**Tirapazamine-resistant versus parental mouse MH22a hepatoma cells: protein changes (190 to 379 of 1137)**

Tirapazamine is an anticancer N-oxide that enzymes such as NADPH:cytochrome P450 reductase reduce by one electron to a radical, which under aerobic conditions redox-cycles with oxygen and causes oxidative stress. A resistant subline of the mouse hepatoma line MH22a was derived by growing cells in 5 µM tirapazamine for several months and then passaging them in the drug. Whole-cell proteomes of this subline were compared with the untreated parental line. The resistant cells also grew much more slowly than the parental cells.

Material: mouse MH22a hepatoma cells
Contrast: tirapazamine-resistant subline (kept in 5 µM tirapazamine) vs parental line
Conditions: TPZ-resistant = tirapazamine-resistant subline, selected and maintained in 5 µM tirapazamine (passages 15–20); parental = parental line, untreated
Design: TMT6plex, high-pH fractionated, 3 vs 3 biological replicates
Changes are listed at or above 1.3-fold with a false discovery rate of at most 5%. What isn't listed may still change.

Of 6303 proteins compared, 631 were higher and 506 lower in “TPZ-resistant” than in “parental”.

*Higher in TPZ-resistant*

| gene name | name | fold |
| --- | --- | --- |
| Trim65 | E3 ubiquitin-protein ligase TRIM65 | 1.9-fold |
| Gfpt2 | Glutamine--fructose-6-phosphate aminotransferase [isomerizing] 2 | 1.9-fold |
| Anpep | Aminopeptidase N | 1.9-fold |
| H1-5 | Histone H1.5 | 1.8-fold |
| Pbxip1 | Pre-B-cell leukemia transcription factor-interacting protein 1 | 1.8-fold |
| Gcnt2 | Glucosaminyl (N-acetyl) transferase 2, I-branching enzyme | 1.8-fold |
| Sfn | 14-3-3 protein sigma | 1.8-fold |
| Khk | Ketohexokinase | 1.8-fold |
| Ulk1 | Serine/threonine-protein kinase ULK1 | 1.8-fold |
| Cib1 | Calcium and integrin binding 1 (Calmyrin), isoform CRA_a | 1.8-fold |
| Dnajb4 | DnaJ homolog subfamily B member 4 | 1.8-fold |
| Eif4a2 | Eukaryotic initiation factor 4A-II | 1.8-fold |
| Zfp217 | Protein Zfp217 | 1.8-fold |
| Mrvi1 | MRV integration site 1, isoform CRA_b | 1.8-fold |
| Gsr | Glutathione reductase, mitochondrial | 1.8-fold |
| Phldb2 | Pleckstrin homology-like domain family B member 2 | 1.8-fold |
| Aldh3a2 | Aldehyde dehydrogenase | 1.8-fold |
| Septin5 | Septin-5 | 1.8-fold |
| Tk1 | Thymidine kinase, cytosolic | 1.8-fold |
| Arhgap25 | Rho GTPase-activating protein 25 | 1.8-fold |
| Selenbp2 | Selenium-binding protein 2 | 1.8-fold |
| Akr1b10 | MCG142264, isoform CRA_a | 1.8-fold |
| Pde2a | cGMP-dependent 3',5'-cyclic phosphodiesterase | 1.8-fold |
| Oxr1 | Oxidation resistance protein 1 | 1.8-fold |
| Trim34a | E3 ubiquitin-protein ligase TRIM34A | 1.8-fold |
| Rgs10 | Regulator of G-protein signalling 10 | 1.7-fold |
| Gch1 | GTP cyclohydrolase 1 | 1.7-fold |
| Dcxr | Dicarbonyl L-xylulose reductase, isoform CRA_a | 1.7-fold |
| Dop1b | Protein DOP1B | 1.7-fold |
| Itgb5 | Integrin beta-5 | 1.7-fold |
| Enah | Protein enabled homolog | 1.7-fold |
| Tor4a | Torsin-4A | 1.7-fold |
| Kiaa0319l | Dyslexia-associated protein KIAA0319-like protein | 1.7-fold |
| Rnf181 | E3 ubiquitin-protein ligase RNF181 | 1.7-fold |
| Tgm2 | Protein-glutamine gamma-glutamyltransferase 2 | 1.7-fold |
| Cryl1 | Crystallin, lamda 1, isoform CRA_a | 1.7-fold |
| Cpt1a | Carnitine O-palmitoyltransferase 1, liver isoform | 1.7-fold |
| Tes | Testin | 1.7-fold |
| Zbtb20 | Zinc finger and BTB domain-containing protein 20 | 1.7-fold |
| Cmbl | Carboxymethylenebutenolidase homolog | 1.7-fold |
| Arhgef5 | Rho guanine nucleotide exchange factor 5 | 1.7-fold |
| Rab3b | Ras-related protein Rab-3B | 1.7-fold |
| Cyb5a | Cytochrome b-5, isoform CRA_a | 1.7-fold |
| Crybg3 | Beta/gamma crystallin domain-containing protein 3 | 1.7-fold |
| Acap2 | Arf-GAP with coiled-coil, ANK repeat and PH domain-containing protein 2 | 1.7-fold |
| Ptov1 | Prostate tumor-overexpressed gene 1 protein homolog | 1.7-fold |
| Mib1 | E3 ubiquitin-protein ligase MIB1 | 1.7-fold |
| Ankrd13a | Ankyrin repeat domain-containing protein 13A | 1.7-fold |
| Bgn | Biglycan | 1.7-fold |
| Psrc1 | Proline/serine-rich coiled-coil protein 1 | 1.7-fold |
| Atp2b4 | Plasma membrane calcium-transporting ATPase 4 | 1.7-fold |
| Cyp1a1 | Cytochrome P450 1A1 | 1.7-fold |
| Amotl2 | Angiomotin-like protein 2 | 1.7-fold |
| Gramd1a | GRAM domain-containing protein 1A | 1.7-fold |
| Pja1 | E3 ubiquitin-protein ligase Praja-1 | 1.7-fold |
| Arpin | Arpin | 1.7-fold |
| Cip2a | Protein C330027C09Rik | 1.7-fold |
| Map7d1 | MAP7 domain-containing protein 1 | 1.7-fold |
| Copz2 | Coatomer subunit zeta-2 | 1.7-fold |
| Fech | Ferrochelatase, mitochondrial | 1.7-fold |
| Deptor | DEP domain-containing mTOR-interacting protein | 1.7-fold |
| Bard1 | BRCA1-associated RING domain protein 1 | 1.7-fold |
| Ing4 | Inhibitor of growth protein 4 | 1.7-fold |
| Cyp4f16 | Cytochrome P450 CYP4F16 | 1.7-fold |
| Gstm2 | Glutathione S-transferase Mu 2 | 1.7-fold |
| Abhd16a | Phosphatidylserine lipase ABHD16A | 1.7-fold |
| Gstt1 | Glutathione S-transferase theta-1 | 1.6-fold |
| Resf1 | Protein 2810474O19Rik | 1.6-fold |
| Prkar2b | cAMP-dependent protein kinase type II-beta regulatory subunit | 1.6-fold |
| Prkce | Protein kinase C epsilon type | 1.6-fold |
| Csrp1 | Cysteine and glycine-rich protein 1 | 1.6-fold |
| Dnm1 | Dynamin-1 | 1.6-fold |
| Bcl2l11 | Bcl-2-like protein 11 | 1.6-fold |
| Smarcd3 | SWI/SNF related, matrix associated, actin dependent regulator of chromatin, subfamily d, member 3, isoform CRA_a | 1.6-fold |
| Stk10 | Serine/threonine-protein kinase 10 | 1.6-fold |
| Nav3 | Neuron navigator 3 | 1.6-fold |
| Trafd1 | TRAF-type zinc finger domain-containing protein 1 | 1.6-fold |
| Pgrmc1 | Membrane-associated progesterone receptor component 1 | 1.6-fold |
| Trim44 | Tripartite motif-containing 44 | 1.6-fold |
| Coasy | Bifunctional coenzyme A synthase | 1.6-fold |
| Serpinh1 | Serpin H1 | 1.6-fold |
| Rcn3 | Reticulocalbin-3 | 1.6-fold |
| Ss18l1 | Calcium-responsive transactivator | 1.6-fold |
| Cds2 | Phosphatidate cytidylyltransferase 2 | 1.6-fold |
| Tppp3 | Tubulin polymerization-promoting protein family member 3 | 1.6-fold |
| Mrs2 | Magnesium transporter MRS2 homolog, mitochondrial | 1.6-fold |
| Ptgr1 | Prostaglandin reductase 1 | 1.6-fold |
| Zc2hc1a | Zinc finger C2HC domain-containing protein 1A | 1.6-fold |
| Wdr53 | WD repeat-containing protein 53 | 1.6-fold |
| Glrx | Glutaredoxin, isoform CRA_a | 1.6-fold |
| D630045J12Rik | Protein D630045J12Rik | 1.6-fold |
| Dpysl5 | Dihydropyrimidinase-related protein 5 | 1.6-fold |
| Blvrb | Biliverdin reductase B (Flavin reductase (NADPH)) | 1.6-fold |
| Arl6 | ADP-ribosylation factor-like protein 6 | 1.6-fold |
| Nucb1 | Nucleobindin-1 | 1.6-fold |

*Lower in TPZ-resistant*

| gene | protein name | fold |
| --- | --- | --- |
| Slc39a14 | Metal cation symporter ZIP14 | 1.6-fold |
| Gramd4 | GRAM domain-containing protein 4 | 1.6-fold |
| Eppk1 | Epiplakin | 1.6-fold |
| Smn1 | Survival motor neuron protein | 1.6-fold |
| Rab14 | RAB14 protein | 1.6-fold |
| Met | Hepatocyte growth factor receptor | 1.6-fold |
| Pno1 | RNA-binding protein PNO1 | 1.6-fold |
| Ptcd2 | Pentatricopeptide repeat-containing protein 2, mitochondrial | 1.6-fold |
| Tmem199 | Expressed sequence AI316787 | 1.6-fold |
| Epha2 | Ephrin type-A receptor 2 | 1.6-fold |
| Helb | DNA helicase B | 1.6-fold |
| Cyp51a1 | Lanosterol 14-alpha demethylase | 1.6-fold |
| Gart | Trifunctional purine biosynthetic protein adenosine-3 | 1.6-fold |
| Snx8 | Sorting nexin-8 | 1.6-fold |
| Them6 | Protein THEM6 | 1.6-fold |
| Gna12 | Guanine nucleotide-binding protein subunit alpha-12 | 1.6-fold |
| Atp6ap2 | Renin receptor | 1.6-fold |
| Atp5d | ATP synthase subunit delta, mitochondrial | 1.6-fold |
| Eif4h | Eukaryotic translation initiation factor 4H | 1.6-fold |
| Cox14 | Cytochrome c oxidase assembly protein COX14 | 1.6-fold |
| Jag1 | Delta-like protein | 1.6-fold |
| Lgals9 | Galectin | 1.6-fold |
| Pa2g4 | Proliferation-associated protein 2G4 | 1.6-fold |
| Nfil3 | Nuclear factor interleukin-3-regulated protein | 1.6-fold |
| S100a6 | Protein S100-A6 | 1.6-fold |
| Mindy3 | Ubiquitin carboxyl-terminal hydrolase MINDY-3 | 1.6-fold |
| Camk1d | Calcium/calmodulin-dependent protein kinase type 1D | 1.6-fold |
| Psph | Phosphoserine phosphatase | 1.6-fold |
| Diablo | Diablo IAP-binding mitochondrial protein | 1.6-fold |
| Trip13 | Pachytene checkpoint protein 2 homolog | 1.6-fold |
| Ldlr | Low-density lipoprotein receptor | 1.6-fold |
| Shmt1 | Serine hydroxymethyltransferase | 1.6-fold |
| Nob1 | NIN1/RPN12 binding protein 1 homolog (S. cerevisiae) | 1.6-fold |
| Lpcat3 | Lysophospholipid acyltransferase 5 | 1.6-fold |
| Psmf1 | Proteasome (Prosome, macropain) inhibitor subunit 1 | 1.6-fold |
| Uqcc1 | Ubiquinol-cytochrome-c reductase complex assembly factor 1 | 1.6-fold |
| Kbtbd8 | Kelch repeat and BTB domain-containing protein 8 | 1.6-fold |
| Abhd11 | sn-1-specific diacylglycerol lipase ABHD11 | 1.6-fold |
| S100a10 | Protein S100-A10 | 1.6-fold |
| Polr1a | DNA-directed RNA polymerase I subunit RPA1 | 1.6-fold |
| Pdzk1 | Na(+)/H(+) exchange regulatory cofactor NHE-RF3 | 1.6-fold |
| Dnaaf5 | Dynein axonemal assembly factor 5 | 1.6-fold |
| Wbscr22 | MCG16714, isoform CRA_d | 1.6-fold |
| Bcar3 | Breast cancer anti-estrogen resistance protein 3 homolog | 1.6-fold |
| Kyat1 | Kynurenine--oxoglutarate transaminase 1 | 1.5-fold |
| Aif1l | Allograft inflammatory factor 1-like | 1.5-fold |
| Pfkp | ATP-dependent 6-phosphofructokinase | 1.5-fold |
| Dbt | Lipoamide acyltransferase component of branched-chain alpha-keto acid dehydrogenase complex, mitochondrial | 1.5-fold |
| Ano1 | Anoctamin | 1.5-fold |
| Ak6 | Adenylate kinase isoenzyme 6 | 1.5-fold |
| Acsl4 | Long-chain-fatty-acid--CoA ligase 4 | 1.5-fold |
| Snx7 | Sorting nexin-7 | 1.5-fold |
| Bms1 | BMS1 homolog, ribosome assembly protein (Yeast) | 1.5-fold |
| Pycr3 | Pyrroline-5-carboxylate reductase 3 | 1.5-fold |
| Samhd1 | Deoxynucleoside triphosphate triphosphohydrolase SAMHD1 | 1.5-fold |
| Nsun5 | 28S rRNA (cytosine-C(5))-methyltransferase | 1.5-fold |
| Fhod3 | FH1/FH2 domain-containing protein 3 | 1.5-fold |
| Srpra | Signal recognition particle receptor subunit alpha | 1.5-fold |
| Tdp1 | Tyrosyl-DNA phosphodiesterase 1 | 1.5-fold |
| Kin | DNA/RNA-binding protein KIN17 | 1.5-fold |
| Tbl2 | Transducin beta-like protein 2 | 1.5-fold |
| Wbscr16 | RCC1-like G exchanging factor-like protein | 1.5-fold |
| Ahcy | Adenosylhomocysteinase | 1.5-fold |
| Cobll1 | Cordon-bleu protein-like 1 | 1.5-fold |
| Bckdhb | 2-oxoisovalerate dehydrogenase subunit beta, mitochondrial | 1.5-fold |
| Mthfd1 | C-1-tetrahydrofolate synthase, cytoplasmic | 1.5-fold |
| Gcat | 2-amino-3-ketobutyrate coenzyme A ligase, mitochondrial | 1.5-fold |
| Nup210 | Nuclear pore membrane glycoprotein 210 | 1.5-fold |
| Cdk5rap1 | Mitochondrial tRNA methylthiotransferase CDK5RAP1 | 1.5-fold |
| Map1b | Microtubule-associated protein 1B | 1.5-fold |
| Tom1l1 | TOM1-like protein 1 | 1.5-fold |
| Kyat3 | Kynurenine--oxoglutarate transaminase 3 | 1.5-fold |
| Dmac1 | Distal membrane-arm assembly complex protein 1 | 1.5-fold |
| Ldha | L-lactate dehydrogenase | 1.5-fold |
| Bcl9 | B-cell CLL/lymphoma 9 protein | 1.5-fold |
| Plek2 | Pleckstrin-2 | 1.5-fold |
| Ggct | Gamma-glutamylcyclotransferase | 1.5-fold |
| Gem | GTP-binding protein GEM | 1.5-fold |
| Ngfr | Tumor necrosis factor receptor superfamily member 16 | 1.5-fold |
| Rpl34 | Large ribosomal subunit protein eL34 | 1.5-fold |
| Ddx47 | DEAD (Asp-Glu-Ala-Asp) box polypeptide 47 | 1.5-fold |
| Tmem41b | Transmembrane protein 41B | 1.5-fold |
| Rrbp1 | Ribosome-binding protein 1 | 1.5-fold |
| Aim1 | Aurora kinase B | 1.5-fold |
| Tspan14 | Tetraspanin-14 | 1.5-fold |
| Nle1 | Notchless protein homolog 1 | 1.5-fold |
| Src | Proto-oncogene tyrosine-protein kinase Src | 1.5-fold |
| Polr1c | DNA-directed RNA polymerases I and III subunit RPAC1 | 1.5-fold |
| Acss2 | Acetyl-coenzyme A synthetase, cytoplasmic | 1.5-fold |
| Hpdl | 4-hydroxyphenylpyruvate dioxygenase-like protein | 1.5-fold |
| Prmt6 | Protein arginine N-methyltransferase 6 | 1.5-fold |
| Gigyf1 | GRB10-interacting GYF protein 1 | 1.5-fold |
| Ppif | Peptidyl-prolyl cis-trans isomerase F, mitochondrial | 1.5-fold |
| Nudt5 | ADP-sugar pyrophosphatase | 1.5-fold |
| Eno1 | Alpha-enolase | 1.5-fold |